CBC2 Serine/threonine-protein kinase 52 in Arabidopsis thaliana

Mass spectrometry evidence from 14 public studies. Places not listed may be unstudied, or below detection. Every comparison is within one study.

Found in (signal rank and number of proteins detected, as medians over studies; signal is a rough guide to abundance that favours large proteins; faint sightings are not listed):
  root [no. 1700 of 6400 (2 studies, 990 to 2500)]
  seedling [no. 2600 of 5800 (3 studies, 2100 to 3200)]
  leaf [no. 2700 of 4300 (1 study)]
  whole plant [no. 4100 of 7600 (2 studies, 3300 to 4800)]

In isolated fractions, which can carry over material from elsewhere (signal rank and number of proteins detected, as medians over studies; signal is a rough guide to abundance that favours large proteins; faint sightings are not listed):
  root, plasma membrane [no. 700 of 4800 (1 study)]
  cultured cells, clathrin-coated vesicles [no. 910 of 3400 (1 study)]

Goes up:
  nitrogen starvation vs control with nitrogen, in atg5 knockout [Arabidopsis thaliana plants]: 6x (n=4)

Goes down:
  carbon starvation vs control with carbon, in atg5 knockout [Arabidopsis thaliana plants]: 2.7x (n=4)
  nitrogen starvation vs control with nitrogen, in atg7 knockout [Arabidopsis thaliana plants]: 3.6x (n=4)
  nitrogen starvation vs control with nitrogen, in atg8 nine-gene mutant [Arabidopsis thaliana plants]: 2.9x (n=4)

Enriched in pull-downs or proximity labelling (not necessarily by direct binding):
  TurboID-YFP-LTI6b pull-down vs no-bait background control, in Col-0 [streptavidin pull-downs from 5-day-old Arabidopsis thaliana whole seedlings]: quantified only in Col-0 LTI6b bait (n=3)
  TurboID-YFP-LTI6b pull-down vs untagged Col-0 background [streptavidin pull-downs from biotin-treated Col-0 seedlings expressing TurboID-YFP-LTI6b vs streptavidin pull-downs from biotin-treated Col-0 seedlings without TurboID construct]: quantified only in LTI6b in Col-0 (n=3)
  TurboID-YFP-LTI6b pull-down vs untagged rhm1-1 background [streptavidin pull-downs from biotin-treated rhm1-1 mutant seedlings expressing TurboID-YFP-LTI6b vs streptavidin pull-downs from biotin-treated rhm1-1 mutant seedlings without TurboID construct]: 70x (n=3)
  TurboID-YFP-REM1.2 vs Col-0 without TurboID, both in control medium [streptavidin pull-downs of biotinylated proteins from five-day-old Arabidopsis thaliana seedlings]: quantified only in REM1.2 control (n=3)
  TurboID-ROP6 pull-down vs TurboID-YFP alone, both mock-treated [streptavidin pull-downs from 7-day-old Arabidopsis thaliana seedlings expressing TurboID-Venus-ROP6 vs streptavidin pull-downs from 7-day-old Arabidopsis thaliana seedlings expressing TurboID-YFP]: 29x (n=3)
  TurboID-ROP6 pull-down vs TurboID-YFP alone, both IAA-treated [streptavidin pull-downs from 7-day-old Arabidopsis thaliana seedlings expressing TurboID-Venus-ROP6 vs streptavidin pull-downs from 7-day-old Arabidopsis thaliana seedlings expressing TurboID-YFP]: 7.2x (n=3)
  NRL5-miniTurbo pull-down vs promoter-only YFP-miniTurbo, both on control plates [miniTurbo proximity-labelling pull-downs from Arabidopsis thaliana seedlings]: 3.8x (n=6)
  NRL5-miniTurbo pull-down vs promoter-only YFP-miniTurbo, both under low water potential [miniTurbo proximity-labelling pull-downs from Arabidopsis thaliana seedlings]: 5x (n=4)
  NRL5 P335L-miniTurbo pull-down vs promoter-only YFP-miniTurbo, both on control plates [miniTurbo proximity-labelling pull-downs from Arabidopsis thaliana seedlings]: 3.3x (n=6)

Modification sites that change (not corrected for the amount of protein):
  K5 ubiquitination (K-ε-GG) (Q9FGB1): dexamethasone (10 µM, 6 h, VND7 induction) vs mock, in VND7-VP16-GR line [10-day-old Arabidopsis thaliana seedlings]: 2.7x higher (n=4)